## ISYNA1 – Inositol-3-phosphate synthase 1, Homo sapiens [Q9NPH2] (entries 1 to 260 of 780)

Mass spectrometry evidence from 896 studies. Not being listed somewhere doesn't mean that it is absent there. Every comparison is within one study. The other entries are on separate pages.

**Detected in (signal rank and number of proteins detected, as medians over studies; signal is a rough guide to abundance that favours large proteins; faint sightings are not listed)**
- choroid plexus organoids | no. 97 of 6300 (1 study)
- ACH-3P cells | no. 84 of 2600 (1 study)
- H1299 cells | no. 220 of 7300 (3 studies, 170 to 790)
- BeWo b30 cells | no. 170 of 4000 (1 study)
- iPSC-derived podocytes | no. 180 of 3400 (1 study)
- brainstem organoids | no. 180 of 3000 (1 study)
- cerebral organoids | no. 250 of 5400 (9 studies, middle half 160 to 820)
- pluripotent stem cell-derived neurons | no. 230 of 4100 (1 study)
- neural stem cell spheroids | no. 190 of 2600 (1 study)
- neural stem cells | no. 350 of 8400 (2 studies, 270 to 420)
- HEK293 Flp-In cells | no. 390 of 8400 (1 study)
- colon cancer cells | no. 330 of 6100 (1 study)
- H292 cells | no. 180 of 1700 (1 study)
- pancreatic duct-like organoids | no. 350 of 5200 (2 studies, 300 to 400)
- iPSC-derived cardiomyocytes | no. 340 of 4600 (8 studies, middle half 300 to 680)
- NCI-H292 cells | no. 220 of 2000 (1 study)
- UPMM3 cells | no. 280 of 3200 (1 study)
- iPSC-derived myoblasts | no. 380 of 5700 (1 study)
- iPSC-derived astrocytes (Homo sapiens with JC polyomavirus) | no. 490 of 7600 (1 study)
- NCI-H2030 cells | no. 420 of 5600 (2 studies, 330 to 520)
- iPSC-derived neuronal cells | no. 490 of 7600 (1 study)
- iPSC-derived cardiomyocyte differentiation culture | no. 380 of 4400 (1 study)
- A2780 cells | no. 460 of 6100 (4 studies, 250 to 4200)
- KKU-100 cells | no. 66 of 130 (1 study)
- brain organoids (Homo sapiens with Oropouche virus) | no. 420 of 5200 (1 study)
- SET-2 cells | no. 460 of 5900 (1 study)
- iPSC-derived dopaminergic neurons | no. 560 of 8800 (1 study)
- UT-7 cells | no. 460 of 5900 (1 study)
- testis | no. 380 of 3900 (2 studies, 120 to 650)
- NCI-H660 cells | no. 620 of 9500 (1 study)
- mobilized peripheral blood CD34+ cells | no. 600 of 8300 (1 study)
- teratoma | no. 380 of 3400 (1 study)
- iPSC-derived cortical neurons | no. 490 of 5500 (2 studies, 200 to 780)
- IGROV1 cells | no. 480 of 5200 (1 study)
- stem cell-derived cardiomyocyte aggregates | no. 420 of 4000 (1 study)
- dental pulp | no. 200 of 870 (1 study)
- telencephalic organoids | no. 540 of 5900 (1 study)
- lentoid bodies | no. 670 of 8700 (1 study)
- neural progenitor cells | no. 540 of 5700 (5 studies, 200 to 800)
- medulloblastoma tumor | no. 660 of 8300 (1 study)
- UPMD2 cells | no. 420 of 3200 (1 study)
- retinal pigment epithelium | no. 630 of 7100 (1 study)
- HEL cells | no. 560 of 5500 (1 study)
- H226 cells | no. 420 of 3100 (1 study)
- Flp-In 293 cells | no. 660 of 7700 (1 study)
- iPSC-derived endothelial cells | no. 630 of 6700 (1 study)
- MDA-MB-468 cells | no. 580 of 5600 (5 studies, 250 to 3500)
- glomeruli | no. 480 of 3800 (2 studies, 420 to 540)
- UPMM2 cells | no. 420 of 3000 (1 study)
- frontal lobe | no. 430 of 3000 (1 study)
- PEER cells | no. 470 of 3400 (1 study)
- pancreatic neuroendocrine neoplasm | no. 670 of 7000 (1 study)
- kidney organoids | no. 500 of 3800 (2 studies, 290 to 710)
- trophectoderm-like cells | no. 750 of 8600 (1 study)
- T-REx-293 cells | no. 690 of 7100 (2 studies, 570 to 820)
- H460 cells | no. 670 of 6500 (1 study)
- K562 cells | no. 640 of 5900 (23 studies, middle half 410 to 950)
- LOUCY cells | no. 510 of 3600 (1 study)
- iPSC-derived cardiac cells | no. 710 of 6800 (1 study)
- iPSC-derived neurons | no. 710 of 6800 (6 studies, 410 to 2400)
- KURAMOCHI cells | no. 620 of 5100 (1 study)
- Merkel cell carcinoma xenograft tumor (Homo sapiens with Mus musculus) | no. 910 of 11000 (1 study)
- meningioma | no. 320 of 1300 (2 studies, 210 to 430)
- CaOV3 cells | no. 640 of 5000 (1 study)
- trophoblast stem cells | no. 650 of 5200 (2 studies, 590 to 710)
- Huh7 xenograft tumor (Homo sapiens with Mus musculus) | no. 600 of 4400 (1 study)
- ChiPS4 cells | no. 560 of 3900 (1 study)
- HEL92.1.7 cells | no. 690 of 5800 (1 study)
- induced pluripotent stem cells | no. 760 of 7000 (20 studies, middle half 520 to 970)
- SK-HEP-1 cells | no. 560 of 3600 (1 study)
- iPSC-derived midbrain progenitor cells | no. 760 of 6700 (1 study)
- differentiated neurons | no. 530 of 3200 (1 study)
- pluripotent stem cells | no. 710 of 5600 (1 study)
- iPSC-derived midbrain dopaminergic neurons | no. 780 of 6800 (2 studies, 530 to 1000)
- midbrain organoids | no. 630 of 4400 (2 studies, 330 to 940)
- HCT116 cells | no. 710 of 5300 (33 studies, middle half 520 to 950)
- placental villi (Homo sapiens with Zika virus) | no. 560 of 3200 (1 study)
- embryoid bodies | no. 840 of 7200 (1 study)
- neuroepithelial stem cells | no. 560 of 3200 (1 study)
- carotid artery | no. 470 of 2200 (1 study)
- hESC-derived organoids | no. 860 of 7200 (1 study)
- 2102Ep cells | no. 580 of 3200 (1 study)
- placenta | no. 410 of 1600 (3 studies, 160 to 1000)
- 92-1 cells | no. 560 of 2900 (1 study)
- A673 cells | no. 800 of 5900 (2 studies, 430 to 1200)
- patient-derived tumoroids | no. 850 of 6600 (1 study)
- liver endothelial cells | no. 970 of 8400 (1 study)
- BT-20 cells | no. 820 of 6000 (2 studies, 370 to 1300)
- prostate cancer cells | no. 1000 of 9600 (1 study)
- iPS cells | no. 620 of 3400 (5 studies, 470 to 1400)
- brain endothelial cells | no. 990 of 8500 (1 study)
- BT12 cells | no. 530 of 2400 (1 study)
- QBI-293 cells | no. 910 of 7000 (1 study)
- skin tumor | no. 880 of 6500 (1 study)
- medulloblastoma | no. 970 of 7700 (2 studies, 640 to 1300)
- pancreatic islets | no. 770 of 4700 (3 studies, 500 to 1200)
- ovarian clear cell carcinoma cells | no. 890 of 6100 (1 study)
- OV81.2 cells | no. 960 of 7200 (1 study)
- kidney endothelial cells | no. 1000 of 8500 (1 study)
- ventricular zone | no. 580 of 2600 (1 study)
- jejunal enteroids | no. 940 of 6700 (1 study)
- leukemic stem/progenitor cells | no. 1000 of 7800 (1 study)
- placental villi | no. 650 of 3200 (1 study)
- SK-MEL-2 cells | no. 930 of 6600 (1 study)
- cardiac organoids | no. 830 of 5200 (2 studies, 370 to 1300)
- HEK293 cells | no. 860 of 5500 (51 studies, middle half 630 to 1400)
- SH-SY5Y cells | no. 970 of 7100 (15 studies, middle half 800 to 1100)
- subplate | no. 340 of 830 (1 study)
- NCI-H838 cells | no. 660 of 3100 (1 study)
- exocrine pancreas | no. 900 of 5800 (2 studies, 830 to 980)
- 22Rv1 cells | no. 860 of 5200 (7 studies, 470 to 1700)
- olfactory mucosa | no. 710 of 3300 (1 study)
- pancreatic β-like cell spheroids | no. 600 of 2400 (1 study)
- C3A cells | no. 750 of 3400 (1 study)
- cardiac endothelial cells | no. 1200 of 8400 (1 study)
- embryo | no. 460 of 1200 (1 study)
- NT2-D1 cells | no. 920 of 4800 (1 study)
- iris | no. 700 of 2800 (1 study)
- THP-1 cells | no. 1000 of 6000 (7 studies, 580 to 2700)
- LUHMES cells | no. 930 of 4700 (2 studies, 600 to 1300)
- cortical organoids | no. 950 of 4800 (5 studies, 220 to 1700)
- thoracic aorta | no. 1100 of 6800 (1 study)
- MDA-MB-415 cells | no. 870 of 4000 (1 study)
- Ewing sarcoma xenograft tumors (Homo sapiens with Mus musculus) | no. 1000 of 5600 (1 study)
- lung endothelial cells | no. 1300 of 8500 (1 study)
- NIH:OVCAR-3 cells | no. 990 of 4900 (1 study)
- glomerulus | no. 580 of 1600 (6 studies, 390 to 760)
- endothelial colony forming cells | no. 1300 of 8300 (1 study)
- embryonic stem cells | no. 1200 of 7100 (6 studies, 490 to 2000)
- blood outgrowth endothelial cells | no. 1300 of 8300 (1 study)
- femoral artery | no. 880 of 3600 (1 study)
- lens | no. 460 of 980 (1 study)
- MDA-MB-436 cells | no. 590 of 1600 (1 study)
- H9 embryonic stem cells | no. 1000 of 4600 (1 study)
- Calu-3 cells (Homo sapiens with Severe acute respiratory syndrome coronavirus 2) | no. 1300 of 7400 (4 studies, 1000 to 1700)
- TT cells | no. 1300 of 8100 (1 study)
- OVCAR-8 cells | no. 1200 of 6000 (3 studies, 780 to 1400)
- NCI-H23 cells | no. 1100 of 5400 (2 studies, 220 to 2000)
- kidney tubulointerstitium | no. 1200 of 6800 (1 study)
- cerebellar white matter | no. 450 of 890 (1 study)
- cardiac fibroblasts | no. 950 of 3900 (1 study)
- SW1990 cells | no. 1300 of 7000 (1 study)
- striatum | no. 440 of 840 (1 study)
- kidney | no. 950 of 3900 (5 studies, 760 to 2700)
- chorionic villi | no. 510 of 1100 (2 studies, 290 to 730)
- SK-N-BE(2) cells | no. 1200 of 6600 (2 studies, 840 to 1600)
- SK-MEL-28 cells | no. 1600 of 11000 (1 study)
- HEK293A cells | no. 1000 of 4400 (1 study)
- MD55A3 cells | no. 1300 of 7700 (1 study)
- maternal-fetal contact region | no. 540 of 1200 (1 study)
- GSC456 glioblastoma stem cells | no. 1300 of 7000 (1 study)
- stem cell-derived islets | no. 1100 of 4700 (1 study)
- tumor | no. 1200 of 6200 (1 study)
- T-ALL cells | no. 1400 of 7500 (1 study)
- double-positive cells | no. 1200 of 5800 (1 study)
- dorsal subventricular zone | no. 450 of 770 (1 study)
- breast | no. 1300 of 6600 (2 studies, 770 to 1800)
- neurons | no. 1200 of 5800 (1 study)
- COR-L24 cells | no. 1500 of 8500 (1 study)
- medial ganglionic eminence | no. 450 of 760 (1 study)
- PSN1 cells | no. 1600 of 8900 (1 study)
- cancer cell lines | no. 1400 of 6900 (2 studies, 960 to 1800)
- mammary xenograft tumor (Homo sapiens with Mus musculus) | no. 1500 of 8100 (1 study)
- B-ALL cells | no. 710 of 1800 (1 study)
- induced neurons | no. 1300 of 5900 (5 studies, 600 to 2600)
- VL-17A cells | no. 1300 of 6100 (1 study)
- iPSC-derived neural cells | no. 1600 of 8300 (1 study)
- carotid atherosclerotic plaque | no. 1100 of 4400 (1 study)
- heart left ventricle | no. 1300 of 5500 (3 studies, 1100 to 1400)
- stem cell-derived cerebral organoids | no. 1300 of 5600 (1 study)
- VCaP cells | no. 1400 of 6300 (2 studies, 970 to 1800)
- CD34+ bone marrow cells | no. 1100 of 4100 (1 study)
- MM6 cells | no. 1300 of 5900 (1 study)
- Panc-1 cells | no. 1300 of 5600 (8 studies, middle half 970 to 1600)
- lung adenocarcinoma cells | no. 1500 of 7100 (2 studies, 1200 to 1800)
- T47D cells | no. 1100 of 4300 (8 studies, middle half 920 to 1200)
- synovial membrane | no. 1500 of 7000 (1 study)
- osteosarcoma cells | no. 1500 of 7100 (1 study)
- temporal artery | no. 1200 of 4200 (1 study)
- SCC13 cells | no. 1200 of 4400 (1 study)
- anterior lens capsule | no. 1300 of 5500 (1 study)
- Kasumi-1 cells | no. 1300 of 5000 (2 studies, 880 to 1700)
- spleen | no. 1000 of 3200 (1 study)
- iPSC-derived astrocytes | no. 1500 of 6800 (4 studies, 620 to 3600)
- HCC1937 cells | no. 1100 of 4100 (1 study)
- MO3.13 cells | no. 780 of 1800 (4 studies, 34 to 1000)
- articular chondrocytes | no. 1500 of 7200 (1 study)
- Mono-Mac-6 cells | no. 1400 of 6000 (1 study)
- pancreatic cancer cell lines | no. 1100 of 3500 (1 study)
- spinal cord | no. 530 of 820 (1 study)
- ovarian tumor | no. 1600 of 7300 (3 studies, 740 to 2000)
- ovarian carcinoma | no. 1200 of 4400 (1 study)
- CCRF-CEM cells | no. 1100 of 3600 (1 study)
- HepAD38 cells | no. 1200 of 4400 (1 study)
- cardiac microtissue | no. 1100 of 3300 (1 study)
- lateral ganglionic eminence | no. 540 of 770 (1 study)
- BT40 cells | no. 1300 of 4600 (1 study)
- adrenal gland | no. 1600 of 6900 (2 studies, 1300 to 1900)
- H1688 cells | no. 900 of 2200 (1 study)
- exocrine pancreas parenchyma | no. 1500 of 5900 (1 study)
- endometrium | no. 1200 of 4000 (1 study)
- ovary | no. 1200 of 3600 (2 studies, 830 to 1500)
- DKFZ-BT66 cells | no. 1500 of 5700 (1 study)
- cytotrophoblast progenitor cells | no. 1100 of 2900 (1 study)
- EGI-1 cells | no. 1500 of 5800 (1 study)
- HepG2 cells | no. 1600 of 6400 (18 studies, middle half 990 to 2000)
- HUVEC | no. 1600 of 6300 (6 studies, 900 to 3000)
- HEK293T cells | no. 1500 of 5500 (42 studies, middle half 740 to 2000)
- iPSC-derived neural stem cells (Homo sapiens with Dengue virus) | no. 770 of 1500 (1 study)
- C-33 A cells | no. 740 of 1400 (1 study)
- OVCAR-3 cells | no. 1900 of 8700 (2 studies, 1200 to 2500)
- prostate | no. 1000 of 2500 (3 studies, 630 to 1700)
- pancreas | no. 1200 of 3600 (6 studies, 630 to 2200)
- Calu-3 cells | no. 1700 of 7400 (2 studies, 970 to 2500)
- kidney cortex | no. 1400 of 4600 (2 studies, 1200 to 1500)
- HAP1 cells | no. 1700 of 7100 (11 studies, middle half 1500 to 2300)
- olfactory bulb | no. 1100 of 3000 (2 studies, 1100 to 1200)
- aortic endothelial cells | no. 1600 of 6100 (2 studies, 1100 to 2200)
- ACHN cells | no. 1200 of 3400 (1 study)
- SUIT-2.028 cells | no. 880 of 1700 (1 study)
- white matter | no. 1500 of 5200 (2 studies, 1300 to 1800)
- meninges | no. 1100 of 2800 (2 studies, 810 to 1400)
- HaCaT cells | no. 1800 of 7100 (4 studies, 1500 to 2600)
- differentiated neural progenitor cells | no. 1600 of 5900 (1 study)
- umbilical vein endothelial cells | no. 1600 of 5600 (4 studies, 1300 to 2300)
- occipital artery | no. 1400 of 4200 (1 study)
- EBC-1 cells | no. 1800 of 7100 (1 study)
- infrarenal aorta | no. 1000 of 2300 (1 study)
- iPSC-derived neural stem cells | no. 840 of 1500 (1 study)
- DU145 cells | no. 1700 of 6200 (2 studies, 1200 to 2300)
- NCI-H1975 cells | no. 1600 of 5500 (2 studies)
- 2-cell embryo | no. 1700 of 6100 (1 study)
- SK-N-BE(2) cells (Homo sapiens with Human alphaherpesvirus 3) | no. 1700 of 5600 (1 study)
- Ewing sarcoma cells | no. 1900 of 7300 (1 study)
- RD cells | no. 2000 of 7700 (2 studies, 1400 to 2500)
- MCF-7 cells | no. 1500 of 4800 (22 studies, middle half 970 to 2100)
- OV231 cells | no. 1900 of 7200 (1 study)
- Caco-2 cells | no. 1500 of 4500 (5 studies, 600 to 2600)
- breast tumor | no. 1500 of 4600 (5 studies, 580 to 1800)
- LS180 cells | no. 2300 of 11000 (1 study)
- WM-266-4 cells | no. 1100 of 2500 (1 study)
- sperm | no. 1500 of 4500 (6 studies, 1200 to 2700)
- skull | no. 1500 of 4200 (2 studies, 1300 to 1600)
- K029A cells | no. 1800 of 6300 (1 study)
- D283 Med cells | no. 2200 of 9600 (1 study)
- myocardium | no. 1200 of 2800 (1 study)
- right ventricle myocardium | no. 1200 of 2600 (1 study)
- WM239A cells | no. 1900 of 7200 (1 study)
- DAOY cells | no. 1900 of 7000 (1 study)
- dermal microvascular endothelial cells | no. 1900 of 6700 (2 studies, 1000 to 2700)
- left ventricle | no. 1600 of 5000 (5 studies, 1000 to 3300)
- glioblastoma cells | no. 2000 of 7200 (3 studies, 1800 to 4400)
- MCF10A cells | no. 1600 of 5000 (2 studies, 1400 to 1800)
- PANC-1 and stellate cell co-culture | no. 1100 of 2200 (1 study)
- left ventricle myocardium | no. 1200 of 2700 (2 studies, 1200 to 1300)
- menstrual blood-derived mesenchymal stem cells | no. 830 of 1300 (1 study)
- coronary artery endothelial cells | no. 1600 of 4700 (3 studies, 1200 to 1800)
- liver metastasis | no. 2000 of 7000 (1 study)
- pheochromocytoma cells | no. 1400 of 3600 (1 study)
- HK-2 cells (Homo sapiens with Severe acute respiratory syndrome coronavirus 2) | no. 1600 of 4300 (1 study)